# Mus musculus Ubiquitin-protein ligase E3A (Ube3a) (entries 1 to 171 of 342)

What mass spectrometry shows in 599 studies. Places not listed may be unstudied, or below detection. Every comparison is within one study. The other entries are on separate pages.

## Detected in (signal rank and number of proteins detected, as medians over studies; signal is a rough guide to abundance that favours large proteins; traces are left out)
• cortical GFP-negative cells — rank 280 of 4700 (1 study)
• embryo head — rank 480 of 7400 (1 study)
• activated CD4+ T cells — rank 380 of 4600 (2 studies, 320 to 440)
• neuroblastoma tumor — rank 620 of 8200 (2 studies, 480 to 770)
• B16-F10 cells — rank 690 of 7400 (1 study)
• NSC-34 cells — rank 680 of 6300 (1 study)
• MH22a cells — rank 700 of 6300 (1 study)
• thalamus — rank 840 of 8800 (1 study)
• diaphragm — rank 710 of 6100 (1 study)
• spinal cord neural stem cells — rank 740 of 5400 (1 study)
• N9 microglia — rank 820 of 6300 (1 study)
• ML-1 cells — rank 880 of 7000 (1 study)
• cortical neurons (Mus musculus with West Nile virus) — rank 760 of 4800 (1 study)
• neural progenitor cells — rank 760 of 4600 (2 studies, 700 to 830)
• B16 cells — rank 880 of 5600 (1 study)
• forebrain excitatory neurons — rank 820 of 4700 (1 study)
• glomeruli — rank 1200 of 9700 (1 study)
• inhibitory forebrain neurons — rank 780 of 3800 (1 study)
• blood progenitor cells — rank 1200 of 8300 (1 study)
• neocortex — rank 920 of 5100 (1 study)
• cortical astrocytes — rank 1100 of 6500 (1 study)
• cultured hippocampal neurons — rank 900 of 4400 (1 study)
• prefrontal cortex — rank 1000 of 5600 (4 studies, 610 to 1400)
• ovary — rank 1200 of 6900 (2 studies, 940 to 1400)
• lymph node T cells — rank 1200 of 7000 (1 study)
• spinal cord stem cell cultures — rank 990 of 4900 (1 study)
• cortical neurons — rank 1000 of 5200 (8 studies, middle half 840 to 1200)
• midbrain — rank 1000 of 5100 (1 study)
• γδT17 cells — rank 1100 of 6100 (1 study)
• embryonic cerebral cortex — rank 1200 of 6200 (2 studies, 1000 to 1300)
• forebrain — rank 1300 of 7600 (1 study)
• head — rank 1200 of 5800 (1 study)
• bone marrow inflammatory monocytes — rank 1300 of 6700 (1 study)
• Ba/F3 cells — rank 1100 of 4900 (3 studies, 1100 to 1700)
• lung fibroblasts — rank 1300 of 7100 (1 study)
• LLC cells — rank 1200 of 5500 (1 study)
• circle of Willis — rank 1000 of 4000 (1 study)
• somites — rank 1400 of 7500 (1 study)
• cardiomyocytes — rank 1000 of 3900 (2 studies, 860 to 1200)
• preCFU-E bone marrow progenitors — rank 1100 of 4400 (1 study)
• Th2 cells — rank 1400 of 7200 (2 studies, 900 to 1900)
• tenocytes — rank 1300 of 6200 (1 study)
• colon epithelial cells — rank 1400 of 6800 (3 studies, 1300 to 1800)
• posterior presomitic mesoderm — rank 1400 of 7400 (1 study)
• pre-B cells — rank 940 of 3100 (1 study)
• anterior presomitic mesoderm — rank 1500 of 7500 (1 study)
• pluripotent stem cells — rank 1400 of 7000 (1 study)
• cytotoxic T cells — rank 1400 of 6600 (5 studies, 1300 to 1600)
• MIN6 cells — rank 1300 of 5600 (2 studies)
• muscle satellite cells — rank 910 of 2700 (1 study)
• activated B cells — rank 1600 of 7800 (2 studies, 1400 to 1700)
• preMegE bone marrow progenitors — rank 1200 of 4200 (1 study)
• heart left ventricle — rank 1200 of 4600 (4 studies, 610 to 2000)
• frontal cortex — rank 1400 of 5400 (2 studies, 1200 to 1500)
• hippocampal neurons — rank 1600 of 7300 (2 studies)
• gonadal adipose tissue — rank 1500 of 6400 (1 study)
• cortex — rank 1400 of 5400 (2 studies, 1300 to 1400)
• cerebral cortex — rank 1300 of 4800 (14 studies, middle half 1000 to 1800)
• striatum — rank 1400 of 5700 (7 studies, 850 to 2900)
• kidney glomerulus — rank 1800 of 8800 (1 study)
• hepatoma cells — rank 1800 of 8600 (1 study)
• primary neurons — rank 1900 of 9200 (1 study)
• intestinal organoids — rank 1400 of 5300 (2 studies, 730 to 2200)
• cardiac outflow tract — rank 1600 of 6200 (1 study)
• spermatocytes — rank 1700 of 7000 (1 study)
• corpus callosum — rank 1400 of 5100 (2 studies, 1200 to 1700)
• sperm — rank 1400 of 4600 (2 studies, 1200 to 1500)
• MII oocytes — rank 1500 of 5200 (3 studies, 1000 to 2100)
• hypothalamus — rank 1600 of 6200 (6 studies, 680 to 2200)
• embryo — rank 1500 of 5400 (2 studies, 1400 to 1600)
• hematopoietic progenitor cells — rank 1700 of 6600 (1 study)
• thymus — rank 1800 of 7800 (3 studies, 960 to 1900)
• gastric epithelial cells — rank 1400 of 4400 (1 study)
• retinal progenitor cells — rank 1400 of 4700 (1 study)
• gastrocnemius muscle — rank 1300 of 3800 (4 studies, 1000 to 1900)
• podocytes — rank 1500 of 5500 (2 studies, 1200 to 1800)
• KPK cells — rank 1300 of 3700 (1 study)
• lung adenocarcinoma cells — rank 1600 of 5500 (1 study)
• large intestine — rank 1800 of 7300 (1 study)
• nucleus accumbens — rank 1200 of 3400 (2 studies, 770 to 1700)
• soleus muscle — rank 1500 of 4800 (5 studies, 850 to 2100)
• pancreatic epithelial cells — rank 1500 of 5400 (1 study)
• CD8+ T cells — rank 1700 of 6500 (15 studies, middle half 1400 to 2000)
• leukemia stem cells — rank 1600 of 6100 (2 studies, 990 to 2300)
• skeletal muscle — rank 1300 of 3700 (10 studies, middle half 1100 to 1500)
• CD4+ T cells — rank 1700 of 6600 (8 studies, middle half 1500 to 2000)
• T-cell blasts — rank 1400 of 4100 (1 study)
• lung — rank 1700 of 6300 (13 studies, middle half 1600 to 2600)
• bEnd.3 cells — rank 1600 of 5300 (2 studies)
• brain — rank 1500 of 5100 (41 studies, middle half 1200 to 2000)
• spleen B cells — rank 1700 of 5900 (2 studies, 1600 to 1700)
• testis — rank 1600 of 5200 (9 studies, middle half 1300 to 1800)
• left atrium — rank 1600 of 5300 (2 studies, 1300 to 1800)
• stomach — rank 1900 of 7700 (3 studies, 1600 to 4100)
• oocytes — rank 1300 of 3600 (4 studies, 730 to 2600)
• fetal liver HSPCs — rank 1300 of 3800 (1 study)
• 4-cell embryo — rank 1300 of 3600 (2 studies, 1100 to 1600)
• right atrium — rank 1600 of 5500 (2 studies, 1400 to 1800)
• pericytes — rank 1600 of 5000 (1 study)
• round spermatids — rank 1700 of 6100 (2 studies, 1400 to 2000)
• B cells — rank 1700 of 6000 (3 studies, 1600 to 2100)
• bone marrow — rank 1700 of 6200 (3 studies, 1300 to 3100)
• lung tumor — rank 1600 of 5000 (2 studies, 1400 to 1800)
• IMG microglial cells — rank 2000 of 7700 (2 studies, 1400 to 2500)
• spleen — rank 1800 of 6600 (11 studies, middle half 1400 to 2100)
• dorsal root ganglion — rank 2000 of 7900 (3 studies, 1900 to 2000)
• ventral tegmental area — rank 1300 of 3200 (1 study)
• neural stem cells — rank 1400 of 4000 (3 studies, 1200 to 1900)
• dentate gyrus — rank 1500 of 4700 (1 study)
• neural retina — rank 1800 of 6200 (2 studies, 1200 to 2400)
• nucleus pulposus — rank 1500 of 4300 (1 study)
• rectus femoris muscle — rank 1200 of 2700 (1 study)
• T cells — rank 1800 of 6100 (3 studies, 1400 to 2200)
• lens — rank 1300 of 3100 (2 studies)
• AML cells — rank 1700 of 5600 (1 study)
• left ventricle — rank 1600 of 4800 (5 studies, 1300 to 2200)
• naive CD8+ T cells — rank 1600 of 4700 (2 studies, 1400 to 1700)
• E0771 cells — rank 1800 of 6000 (1 study)
• kidney medullary cells — rank 1500 of 4200 (1 study)
• iKras PDAC cells — rank 1700 of 5100 (1 study)
• 1-cell embryo — rank 1000 of 2000 (2 studies, 1000 to 1100)
• intestine — rank 2100 of 7600 (3 studies, 2000 to 3700)
• MutuDC cells — rank 1900 of 6400 (1 study)
• 2-cell embryo — rank 1100 of 2200 (1 study)
• gastruloids — rank 1700 of 5000 (1 study)
• hippocampus — rank 1600 of 4500 (33 studies, middle half 1300 to 1900)
• embryonic fibroblasts — rank 1900 of 6400 (21 studies, middle half 1400 to 2300)
• cerebellum — rank 1800 of 5700 (8 studies, middle half 1600 to 2100)
• fibroblasts — rank 1900 of 6400 (2 studies, 1600 to 2300)
• LM3 cells — rank 1900 of 5800 (1 study)
• NIH-3T3 cells — rank 1800 of 5300 (6 studies, 1500 to 2600)
• epididymal white adipose tissue — rank 1800 of 5500 (4 studies, 1200 to 2200)
• immortalized macrophages — rank 1700 of 4900 (1 study)
• 8-cell embryo — rank 1200 of 2400 (3 studies, 810 to 1600)
• activated splenocytes — rank 1700 of 5000 (1 study)
• late 1-cell embryo — rank 1800 of 5200 (2 studies, 1600 to 2000)
• heart — rank 1600 of 4200 (25 studies, middle half 1400 to 2000)
• Neuro-2a cells — rank 2100 of 6900 (3 studies, 1500 to 2700)
• natural killer cells — rank 1700 of 4600 (2 studies, 1600 to 1800)
• brainstem — rank 1800 of 5000 (2 studies, 1600 to 2000)
• naive CD4+ T cells — rank 1600 of 4200 (2 studies, 1300 to 2000)
• right ventricle — rank 1800 of 4900 (3 studies, 1300 to 1900)
• glomerulus — rank 2000 of 6100 (3 studies, 1900 to 3300)
• late 2-cell embryo — rank 1800 of 5200 (2 studies, 1700 to 2000)
• gonadal white adipocytes — rank 2200 of 7600 (1 study)
• kidney — rank 2000 of 5800 (20 studies, middle half 1600 to 2300)
• adipose tissue — rank 2100 of 6500 (1 study)
• olfactory bulb — rank 1600 of 3600 (3 studies, 1500 to 2300)
• cortico-hippocampal neurons — rank 1600 of 3800 (1 study)
• full-grown oocytes — rank 1500 of 3200 (2 studies, 1100 to 1800)
• CT26 cells — rank 1200 of 2100 (1 study)
• BMA3.1A7 cells — rank 2000 of 5500 (1 study)
• MEF cells — rank 1900 of 5100 (1 study)
• MPC3 cells — rank 1300 of 2500 (1 study)
• KP-1 cells — rank 1600 of 3600 (1 study)
• RAW264.7 cells — rank 1900 of 5300 (3 studies, 1600 to 2000)
• mini-oocytes — rank 2100 of 6000 (1 study)
• AML12 cells — rank 1700 of 4100 (3 studies, 1100 to 2000)
• Th17 cells — rank 1800 of 4600 (2 studies, 1700 to 1900)
• retina — rank 1800 of 4500 (9 studies, middle half 1100 to 2100)
• bone marrow pro/pre-B cells — rank 1700 of 4200 (1 study)
• brown adipose tissue — rank 1800 of 4700 (7 studies, 670 to 3100)
• reticulocytes — rank 1200 of 2000 (1 study)
• preosteoclasts — rank 2000 of 5600 (1 study)
• immortalized bone marrow-derived macrophages — rank 1900 of 5100 (3 studies, 1300 to 2800)
• embryonic stem cells — rank 2000 of 5000 (23 studies, middle half 1600 to 2200)
• metaphase II oocytes — rank 1100 of 1600 (1 study)
• liver sinusoidal endothelial cells — rank 2200 of 6500 (1 study)
• pancreatic islets — rank 2400 of 7200 (4 studies, 1700 to 2700)
• back skin — rank 1700 of 3600 (1 study)
• small intestine — rank 2200 of 6000 (2 studies, 1600 to 2800)